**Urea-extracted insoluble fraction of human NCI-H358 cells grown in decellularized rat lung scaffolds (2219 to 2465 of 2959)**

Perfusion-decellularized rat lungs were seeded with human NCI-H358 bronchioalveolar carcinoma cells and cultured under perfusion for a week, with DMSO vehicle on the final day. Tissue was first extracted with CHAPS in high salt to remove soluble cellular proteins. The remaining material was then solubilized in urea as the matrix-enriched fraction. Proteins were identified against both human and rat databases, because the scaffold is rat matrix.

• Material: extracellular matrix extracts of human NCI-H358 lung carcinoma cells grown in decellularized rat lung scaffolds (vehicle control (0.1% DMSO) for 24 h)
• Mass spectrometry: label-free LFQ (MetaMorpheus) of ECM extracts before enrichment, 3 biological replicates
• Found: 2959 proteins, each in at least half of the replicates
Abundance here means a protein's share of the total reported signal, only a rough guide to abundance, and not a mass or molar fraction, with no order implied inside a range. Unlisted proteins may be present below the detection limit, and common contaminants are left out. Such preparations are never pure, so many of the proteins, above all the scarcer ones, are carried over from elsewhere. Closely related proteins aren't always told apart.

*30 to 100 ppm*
Alpha-1-inhibitor 3 (A1i3) from Rattus norvegicus: annotated in: secreted; Acetoacetyl-CoA synthetase (AACS): annotated in: cytoplasm and cytosol; ATP-binding cassette sub-family B member 6 (ABCB6): annotated in: cell membrane and mitochondrion; ADP-dependent glucokinase (ADPGK): annotated in: secreted; ATPase family gene 2 protein homolog A (AFG2A): annotated in: cytoplasm and mitochondrion; ATPase family gene 2 protein homolog B (AFG2B): annotated in: cytoplasm and cytoskeleton; Aminoacyl tRNA synthase complex-interacting multifunctional protein 1 (AIMP1): annotated in: nucleus and cytoplasm; LIM domain-containing protein ajuba (Ajuba) from Rattus norvegicus: annotated in: cytoplasm and cytoskeleton; Acidic leucine-rich nuclear phosphoprotein 32 family member E (Anp32e) from Rattus norvegicus: annotated in: cytoplasm and nucleus; ADP-ribosylation factor GTPase-activating protein 2 (ARFGAP2): annotated in: cytoplasm and Golgi; Arfaptin-2 (ARFIP2): annotated in: Golgi; ADP-ribosylation factor-like protein 6-interacting protein 6 (ARL6IP6): annotated in: nucleus; Actin-related protein 2/3 complex subunit 5-like protein (Arpc5l) from Rattus norvegicus: annotated in: cytoplasm and cytoskeleton; Ubiquitin-like-conjugating enzyme ATG3 (ATG3): annotated in: cytoplasm; ATP synthase F(1) complex subunit beta, mitochondrial (ATP5F1B): annotated in: mitochondrion; ATPase inhibitor, mitochondrial (ATP5IF1): annotated in: mitochondrion; Beta-1,4-glucuronyltransferase 1 (B4GAT1): annotated in: Golgi; Bcl-2 homologous antagonist/killer (BAK1): annotated in: mitochondrion; Vesicle transport protein SEC20 (BNIP1): annotated in: endoplasmic reticulum and mitochondrion; B box and SPRY domain-containing protein (BSPRY): annotated in: cytoplasm and membrane; Macrophage-capping protein (Capg) from Rattus norvegicus: annotated in: nucleus and cytoplasm; Coiled-coil domain-containing protein 6 (CCDC6): annotated in: cytoplasm and cytoskeleton; Coiled-coil domain-containing protein 90B, mitochondrial (CCDC90B): annotated in: mitochondrion; Choline/ethanolaminephosphotransferase 1 (Cept1) from Rattus norvegicus: annotated in: endoplasmic reticulum and nucleus; Chondroadherin (CHAD): annotated in: secreted and extracellular space; Charged multivesicular body protein 2a (CHMP2A): annotated in: late endosome membrane and nucleus; Clathrin heavy chain 2 (CLTCL1): annotated in: cytoplasmic vesicle membrane and membrane.
Clusterin (Clu) from Rattus norvegicus: annotated in: secreted and nucleus; Bifunctional coenzyme A synthase (COASY): annotated in: cytoplasm and mitochondrion; Conserved oligomeric Golgi complex subunit 3 (COG3): annotated in: Golgi; Collagen alpha-1(I) chain (COL1A1): annotated in: secreted and extracellular space; COMM domain-containing protein 2 (COMMD2): annotated in: cytoplasm; Coronin-1A (CORO1A): annotated in: cytoplasm and cytoskeleton; Cytochrome c oxidase subunit 7A2-like, mitochondrial (COX7A2L): annotated in: mitochondrion; Ceruloplasmin (CP): annotated in: secreted; Cleavage and polyadenylation specificity factor subunit 1 (CPSF1): annotated in: nucleus and nucleoplasm; Cleavage stimulation factor subunit 2 (CSTF2): annotated in: nucleus; Cathepsin Z (CTSZ): annotated in: lysosome; Cullin-4B (CUL4B): annotated in: cytoplasm and nucleus; Discoidin, CUB and LCCL domain-containing protein 2 (DCBLD2): annotated in: membrane; Dynactin subunit 3 (DCTN3): annotated in: cytoplasm and cytoskeleton; DCN1-like protein 5 (Dcun1d5) from Rattus norvegicus: annotated in: nucleus and cytoplasm; Probable ATP-dependent RNA helicase DDX52 (DDX52): annotated in: nucleus and nucleolus; Differentially expressed in FDCP 6 homolog (DEF6): annotated in: cytoplasm and cell membrane; Dynein axonemal heavy chain 3 (DNAH3): annotated in: cytoplasm and cytoskeleton; Dynein axonemal heavy chain 8 (DNAH8): annotated in: cytoplasm and cytoskeleton; Deoxynucleotidyltransferase terminal-interacting protein 2 (DNTTIP2): annotated in: nucleus and nucleolus; Dipeptidyl peptidase 2 (DPP7): annotated in: lysosome and cytoplasmic vesicle; Dual specificity protein phosphatase 12 (DUSP12): annotated in: nucleus and cytoplasm; Enoyl-CoA hydratase, mitochondrial (ECHS1): annotated in: mitochondrion; Enoyl-CoA delta isomerase 1, mitochondrial (Eci1) from Rattus norvegicus: annotated in: mitochondrion; Enoyl-CoA delta isomerase 2 (ECI2): annotated in: mitochondrion and peroxisome; Protein EFR3 homolog A (EFR3A): annotated in: cell membrane and cytoplasm; EH domain-binding protein 1-like protein 1 (EHBP1L1): annotated in: endosome.
Etoposide-induced protein 2.4 homolog (EI24): annotated in: nucleus and cytoplasm; Translation initiation factor eIF2B subunit epsilon (EIF2B5): annotated in: cytoplasm and cytosol; Eukaryotic translation initiation factor 3 subunit J (EIF3J): annotated in: cytoplasm; Elongator complex protein 1 (ELP1): annotated in: cytoplasm and nucleus; Gamma-enolase (ENO2): annotated in: cytoplasm and cell membrane; Beta-enolase (Eno3) from Rattus norvegicus: annotated in: cytoplasm; Enhancer of rudimentary homolog (ERH): annotated in: nucleus; Exocyst complex component 4 (EXOC4): annotated in: midbody and midbody ring; Exosome complex component RRP4 (EXOSC2): annotated in: cytoplasm and nucleus; Exophilin-5 (EXPH5); Ubiquitin-like FUBI-ribosomal protein eS30 fusion protein (FAU): annotated in: cytoplasm and nucleus; Fumarate hydratase, mitochondrial (FH): annotated in: mitochondrion and cytoplasm; Tyrosine-protein kinase FRK (FRK): annotated in: cytoplasm and nucleus; RNA-binding protein FUS (FUS): annotated in: nucleus; Polypeptide N-acetylgalactosaminyltransferase 6 (GALNT6): annotated in: Golgi; GTPase-activating protein and VPS9 domain-containing protein 1 (GAPVD1): annotated in: membrane and endosome; H/ACA ribonucleoprotein complex subunit 1 (GAR1): annotated in: nucleus and nucleolus; Lysosomal acid glucosylceramidase (GBA1): annotated in: lysosome; Gem-associated protein 5 (GEMIN5): annotated in: nucleus and nucleoplasm; ADP-ribosylation factor-binding protein GGA1 (GGA1): annotated in: Golgi and endosome membrane; GRB10-interacting GYF protein 2 (GIGYF2); Cytokine-like nuclear factor N-PAC (GLYR1): annotated in: nucleus and chromosome; Vesicle transport protein GOT1B (GOLT1B): annotated in: Golgi; Aspartate aminotransferase, mitochondrial (Got2) from Rattus norvegicus: annotated in: mitochondrion and cell membrane; Glypican-1 (GPC1): annotated in: cell membrane and endosome; General transcription factor IIE subunit 1 (GTF2E1): annotated in: nucleus; General transcription factor 3C polypeptide 1 (GTF3C1): annotated in: nucleus.
Histone H2AX (H2AX): annotated in: nucleus and chromosome; Histidine--tRNA ligase, cytoplasmic (HARS1): annotated in: cytoplasm; Hepatoma-derived growth factor (HDGF): annotated in: nucleus and cytoplasm; Haloacid dehalogenase-like hydrolase domain-containing 5 (HDHD5); Huntingtin-interacting protein 1-related protein (HIP1R): annotated in: cytoplasm and perinuclear region; 3-hydroxyacyl-CoA dehydrogenase type-2 (Hsd17b10) from Rattus norvegicus: annotated in: mitochondrion; Heat shock protein beta-1 (Hspb1) from Rattus norvegicus: annotated in: cytoplasm and nucleus; Interferon-induced 35 kDa protein (IFI35): annotated in: cytoplasm and nucleus; Protein Red (IK): annotated in: nucleus and nucleoplasm; Kinesin-like protein KIF23 (KIF23): annotated in: nucleus and cytoplasm; Keratin, type I cytoskeletal 18 (Krt18) from Rattus norvegicus: annotated in: nucleus and cytoplasm; Lysosome-associated membrane glycoprotein 2 (LAMP2): annotated in: lysosome and endosome membrane; Lysocardiolipin acyltransferase 1 (LCLAT1): annotated in: endoplasmic reticulum; Lipid droplet-associated hydrolase (LDAH): annotated in: lipid droplet and endoplasmic reticulum; VIP36-like protein (LMAN2L): annotated in: endoplasmic reticulum and Golgi; Leucine-rich repeat-containing protein 57 (LRRC57): annotated in: membrane; Volume-regulated anion channel subunit LRRC8A (Lrrc8a) from Rattus norvegicus: annotated in: cell membrane and lysosome; Tyrosine-protein kinase Lyn (Lyn) from Rattus norvegicus: annotated in: cell membrane and nucleus; Tyrosine-protein kinase Lyn (LYN): annotated in: cell membrane and nucleus; Mitotic spindle assembly checkpoint protein MAD1 (MAD1L1): annotated in: nucleus and chromosome; Protein mago nashi homolog (MAGOH): annotated in: nucleus and cytoplasm; Mitogen-activated protein kinase 14 (MAPK14): annotated in: cytoplasm and nucleus; Microtubule-associated protein RP/EB family member 3 (Mapre3) from Rattus norvegicus: annotated in: cytoplasm and cytoskeleton; E3 ubiquitin-protein ligase MARCHF5 (MARCHF5): annotated in: mitochondrion and endoplasmic reticulum; S-adenosylmethionine synthase isoform type-2 (MAT2A); Membrane-bound glycerophospholipid O-acyltransferase 2 (MBOAT2): annotated in: endoplasmic reticulum; Methylcrotonoyl-CoA carboxylase subunit alpha, mitochondrial (MCCC1): annotated in: mitochondrion.
Mast cell protease 1 (Mcpt1) from Rattus norvegicus: annotated in: secreted and cytoplasmic granule; Malate dehydrogenase, cytoplasmic (MDH1): annotated in: cytoplasm and cytosol; Magnesium-dependent phosphatase 1 (MDP1); Methionine aminopeptidase 2 (METAP2): annotated in: cytoplasm; Transport and Golgi organization protein 1 homolog (MIA3): annotated in: endoplasmic reticulum; MICOS complex subunit MIC10 (MICOS10): annotated in: mitochondrion; MMS19 nucleotide excision repair protein homolog (MMS19): annotated in: nucleus and cytoplasm; Large ribosomal subunit protein uL10m (MRPL10): annotated in: mitochondrion; Large ribosomal subunit protein bL12m (MRPL12): annotated in: mitochondrion; Large ribosomal subunit protein uL18m (MRPL18): annotated in: mitochondrion; Large ribosomal subunit protein bL28m (MRPL28): annotated in: mitochondrion; Large ribosomal subunit protein uL3m (MRPL3): annotated in: mitochondrion; Large ribosomal subunit protein mL62 (MRPL58): annotated in: mitochondrion; Small ribosomal subunit protein uS2m (MRPS2): annotated in: mitochondrion; S-methyl-5'-thioadenosine phosphorylase (MTAP): annotated in: cytoplasm and nucleus; E3 ubiquitin-protein ligase MYCBP2 (MYCBP2): annotated in: nucleus and cell projection; Myosin-3 (MYH3): annotated in: cytoplasm and myofibril; Myosin-8 (MYH8): annotated in: cytoplasm and myofibril; Myosin light chain 3 (Myl3) from Rattus norvegicus; Unconventional myosin-Ib (MYO1B); N-alpha-acetyltransferase 25, NatB auxiliary subunit (NAA25): annotated in: cytoplasm; Condensin complex subunit 2 (NCAPH): annotated in: nucleus and cytoplasm; Cytochrome c oxidase subunit NDUFA4 (NDUFA4): annotated in: mitochondrion; NADH dehydrogenase [ubiquinone] 1 beta subcomplex subunit 7 (NDUFB7): annotated in: mitochondrion; NADH-ubiquinone oxidoreductase 75 kDa subunit, mitochondrial (Ndufs1) from Rattus norvegicus: annotated in: mitochondrion; Neurofilament medium polypeptide (NEFM): annotated in: cytoplasm and cytoskeleton; Serine/threonine-protein kinase Nek7 (Nek7) from Rattus norvegicus: annotated in: nucleus and cytoplasm.
Serine/threonine-protein kinase Nek9 (NEK9): annotated in: cytoplasm and nucleus; Negative elongation factor C/D (NELFCD): annotated in: nucleus; Nucleoside diphosphate kinase B (NME2): annotated in: cytoplasm and cell projection; Nuclear receptor-binding protein (NRBP1): annotated in: cytoplasm and cell cortex; Nurim (NRM): annotated in: nucleus; NudC domain-containing protein 1 (NUDCD1): annotated in: cytoplasm and nucleus; Nuclear pore complex protein Nup160 (NUP160): annotated in: nucleus and nuclear pore complex; Nuclear transport factor 2 (NUTF2): annotated in: cytoplasm and cytosol; 2'-5'-oligoadenylate synthase 1 (OAS1): annotated in: cytoplasm and mitochondrion; 2'-5'-oligoadenylate synthase 3 (OAS3): annotated in: cytoplasm and nucleus; Oxysterol-binding protein-related protein 8 (OSBPL8): annotated in: endoplasmic reticulum and nucleus; Prolyl 4-hydroxylase subunit alpha-1 (P4ha1) from Rattus norvegicus: annotated in: endoplasmic reticulum; Prolyl 4-hydroxylase subunit alpha-2 (P4HA2): annotated in: endoplasmic reticulum; Serine/threonine-protein kinase PAK 1 (Pak1) from Rattus norvegicus: annotated in: cytoplasm and cell junction; Palladin (PALLD): annotated in: cytoplasm and cytoskeleton; Poly(A) polymerase alpha (PAPOLA): annotated in: cytoplasm and nucleus; Protocadherin-1 (PCDH1): annotated in: cell junction and cell membrane; Phosducin-like protein (PDCL): annotated in: cell projection and cilium; Sister chromatid cohesion protein PDS5 homolog B (Pds5b) from Rattus norvegicus: annotated in: nucleus; Peflin (PEF1): annotated in: cytoplasm and endoplasmic reticulum; Prefoldin subunit 2 (PFDN2): annotated in: nucleus and cytoplasm; Prefoldin subunit 5 (PFDN5): annotated in: nucleus and cytoplasm; Phosphopentomutase (PGM2): annotated in: cytoplasm and cytosol; Phospholipid transfer protein (PLTP): annotated in: secreted and nucleus; Bifunctional polynucleotide phosphatase/kinase (PNKP): annotated in: nucleus and chromosome; Polyribonucleotide nucleotidyltransferase 1, mitochondrial (PNPT1): annotated in: cytoplasm and mitochondrion; DNA polymerase delta catalytic subunit (POLD1): annotated in: nucleus.
Phosphopantothenate--cysteine ligase (PPCS); Liprin-alpha-1 (PPFIA1): annotated in: cytoplasm and cell cortex; Protein phosphatase 1F (PPM1F); Palmitoyl-protein thioesterase 1 (PPT1): annotated in: lysosome and secreted; Prolargin (Prelp) from Rattus norvegicus: annotated in: secreted and extracellular space; Interferon-inducible double-stranded RNA-dependent protein kinase activator A (PRKRA): annotated in: cytoplasm and perinuclear region; Protein arginine N-methyltransferase 1 (Prmt1) from Rattus norvegicus: annotated in: nucleus and nucleoplasm; Phosphoribosyl pyrophosphate synthase-associated protein 2 (Prpsap2) from Rattus norvegicus; Peroxiredoxin-like 2A (PRXL2A): annotated in: cytoplasm and secreted; Proteasome subunit alpha type-2 (Psma2) from Rattus norvegicus: annotated in: cytoplasm and nucleus; Proteasome subunit alpha type-7 (PSMA7): annotated in: cytoplasm and nucleus; Proteasome subunit beta type-2 (Psmb2) from Rattus norvegicus: annotated in: cytoplasm and nucleus; Proteasome subunit beta type-6 (PSMB6): annotated in: cytoplasm and nucleus; 26S proteasome non-ATPase regulatory subunit 4 (PSMD4); Polypyrimidine tract-binding protein 1 (Ptbp1) from Rattus norvegicus: annotated in: nucleus; Phosphatidylserine synthase 1 (PTDSS1): annotated in: endoplasmic reticulum; Paxillin (PXN): annotated in: cytoplasm and cytoskeleton; Pyrroline-5-carboxylate reductase 3 (PYCR3): annotated in: cytoplasm; Sulfhydryl oxidase 2 (QSOX2): annotated in: membrane and secreted; Ras-related protein Rab-31 (RAB31): annotated in: Golgi and early endosome; Ras-related protein Rab-35 (RAB35): annotated in: cell membrane and membrane; Ras-related protein Rab-5A (RAB5A): annotated in: cell membrane and early endosome membrane; Ras-related protein Rab-8A (Rab8a) from Rattus norvegicus: annotated in: cell membrane and Golgi; RNA-binding protein 26 (RBM26); Replication factor C subunit 3 (RFC3): annotated in: nucleus; Man(5)GlcNAc(2)-PP-dolichol translocation protein RFT1 (RFT1): annotated in: endoplasmic reticulum; Transforming protein RhoA (RHOA): annotated in: cell membrane and cytoplasm.
Chaperone Ric-8A (RIC8A): annotated in: cytoplasm and cell cortex; Telomere-associated protein RIF1 (RIF1): annotated in: nucleus and chromosome; RNA-binding protein RO60 (RO60): annotated in: cytoplasm; Large ribosomal subunit protein P1 (RPLP1); Small ribosomal subunit protein eS21 (RPS21): annotated in: cytoplasm and cytosol; RRP12-like protein (RRP12): annotated in: nucleus and nucleolus; Retrotransposon Gag-like protein 8C (RTL8C); Scinderin (SCIN): annotated in: cytoplasm and cytoskeleton; 45 kDa calcium-binding protein (SDF4): annotated in: Golgi and cytoplasm; Ethanolaminephosphotransferase 1 (SELENOI): annotated in: endoplasmic reticulum; Mitochondrial ornithine transporter 1 (SLC25A15): annotated in: mitochondrion; Mitochondrial thiamine pyrophosphate carrier (SLC25A19): annotated in: mitochondrion; Zinc transporter SLC39A7 (SLC39A7): annotated in: endoplasmic reticulum and Golgi; Band 3 anion transport protein (Slc4a1) from Rattus norvegicus: annotated in: cell membrane and basolateral cell membrane; Solute carrier family 67 member A1 (SLC67A1): annotated in: apical cell membrane; Schlafen family member 5 (SLFN5); STE20-like serine/threonine-protein kinase (Slk) from Rattus norvegicus: annotated in: cytoplasm; SWI/SNF-related matrix-associated actin-dependent regulator of chromatin subfamily B member 1 (SMARCB1): annotated in: nucleus; WD40 repeat-containing protein SMU1 (SMU1): annotated in: cytoplasm and nucleus; Small nuclear ribonucleoprotein Sm D1 (SNRPD1): annotated in: cytoplasm and cytosol; Small nuclear ribonucleoprotein Sm D2 (SNRPD2): annotated in: cytoplasm and cytosol; Beta-2-syntrophin (SNTB2): annotated in: membrane and cytoplasmic vesicle; Superoxide dismutase [Cu-Zn] (SOD1): annotated in: cytoplasm and nucleus; Syntaxin-16 (STX16): annotated in: Golgi and cytoplasm; Syntaxin-8 (STX8): annotated in: membrane; Transcription elongation factor SPT6 (SUPT6H): annotated in: nucleus; Phosphatidate cytidylyltransferase, mitochondrial (TAMM41): annotated in: mitochondrion.
F-box-like/WD repeat-containing protein TBL1XR1 (TBL1XR1): annotated in: nucleus; Telomeric repeat-binding factor 2 (TERF2): annotated in: nucleus and chromosome; Trans-Golgi network integral membrane protein 2 (TGOLN2): annotated in: cell membrane and Golgi; Protein THEM6 (THEM6): annotated in: secreted; Cytotoxic granule associated RNA binding protein TIA1 (TIA1): annotated in: nucleus and cytoplasm; Mitochondrial import inner membrane translocase subunit Tim29 (TIMM29): annotated in: mitochondrion; Tight junction protein 1 (TJP1): annotated in: cell membrane and cell junction; Transmembrane protein 201 (TMEM201): annotated in: nucleus and cytoplasm; Tropomodulin-1 (TMOD1): annotated in: cytoplasm and cytoskeleton; Mitochondrial import receptor subunit TOM40 homolog (Tomm40) from Rattus norvegicus: annotated in: mitochondrion; Mitochondrial import receptor subunit TOM40B (Tomm40l) from Rattus norvegicus: annotated in: mitochondrion; Torsin-1A (TOR1A): annotated in: endoplasmic reticulum and nucleus; TraB domain-containing protein (TRABD); Trafficking protein particle complex subunit 4 (TRAPPC4): annotated in: postsynaptic cell membrane and Golgi; E3 ubiquitin-protein ligase TRIM56 (TRIM56): annotated in: cytoplasm; tRNA 2'-phosphotransferase 1 (TRPT1); Tsukushi (TSKU): annotated in: secreted; Thiosulfate sulfurtransferase (Tst) from Rattus norvegicus: annotated in: mitochondrion; Tubulin beta-8 chain (TUBB8): annotated in: cytoplasm and cytoskeleton; UBX domain-containing protein 1 (UBXN1): annotated in: cytoplasm; Ubiquitin-fold modifier 1 (UFM1): annotated in: nucleus and cytoplasm; 2-hydroxyacylsphingosine 1-beta-galactosyltransferase (UGT8): annotated in: membrane and endoplasmic reticulum; Cytochrome b-c1 complex subunit 9 (UQCR10): annotated in: mitochondrion; Cytochrome b-c1 complex subunit 2, mitochondrial (Uqcrc2) from Rattus norvegicus: annotated in: mitochondrion; Ubiquitin carboxyl-terminal hydrolase 7 (Usp7) from Rattus norvegicus: annotated in: nucleus and cytoplasm; Small subunit processome component 20 homolog (UTP20): annotated in: nucleus and nucleolus; Vacuolar protein sorting-associated protein 52 homolog (Vps52) from Rattus norvegicus: annotated in: Golgi and endosome membrane.
Protein YIPF4 (YIPF4): annotated in: Golgi; Threonylcarbamoyl-AMP synthase (YRDC): annotated in: cytoplasm and mitochondrion; Zinc finger CCHC domain-containing protein 8 (ZCCHC8): annotated in: nucleus and nucleoplasm; Zinc-regulated GTPase metalloprotein activator 1B (ZNG1B): annotated in: nucleus.